# Cell surface Cu-only superoxide dismutase 5 (SOD5) in Candida albicans

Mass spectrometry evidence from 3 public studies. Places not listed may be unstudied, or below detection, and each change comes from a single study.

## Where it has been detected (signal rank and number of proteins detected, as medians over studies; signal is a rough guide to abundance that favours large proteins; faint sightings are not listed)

* bone marrow-derived macrophages (Mus musculus with Candida albicans); #880 of 9300 (1 study)
* cultured cells; #2100 of 3300 (1 study)

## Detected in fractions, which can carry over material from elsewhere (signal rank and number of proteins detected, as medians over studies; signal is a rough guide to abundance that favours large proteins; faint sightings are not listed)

* biofilm, extracellular vesicles; #41 of 400 (1 study)

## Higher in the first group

* Lee medium vs YNB minimal medium [Candida albicans SC5314 cells]: 48x (n=4)
* Spider medium vs YNB minimal medium [Candida albicans SC5314 cells]: 6.2x (n=4)